PA5209 (CYTH domain-containing protein), Pseudomonas aeruginosa

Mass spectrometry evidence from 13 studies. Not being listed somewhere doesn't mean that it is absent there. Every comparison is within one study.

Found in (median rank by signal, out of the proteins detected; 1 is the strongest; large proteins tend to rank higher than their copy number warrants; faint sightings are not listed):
- cultured cells (Pseudomonas aeruginosa with Pseudomonas phage WCHPA-P1) | #640 of 3400 (1 study)
- cultured cells (Pseudomonas aeruginosa with Pseudomonas phage phiKZ) | #810 of 3000 (2 studies, 530 to 1100)
- cultured cells | #1100 of 2800 (9 studies, middle half 870 to 1500)
- intracellular in epithelial cells (Pseudomonas aeruginosa with Homo sapiens) | #1900 of 4200 (1 study)

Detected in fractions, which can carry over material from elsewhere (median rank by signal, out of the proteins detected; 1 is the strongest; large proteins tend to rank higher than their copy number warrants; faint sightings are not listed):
- cultured cells, extracellular vesicles | #260 of 1800 (1 study)

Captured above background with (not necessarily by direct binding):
- heme probe IW39 vs DMSO, cells grown in minimal medium — probe-labelled, biotin-enriched proteins from Pseudomonas aeruginosa PAO1 cells — 2.1× (n=4)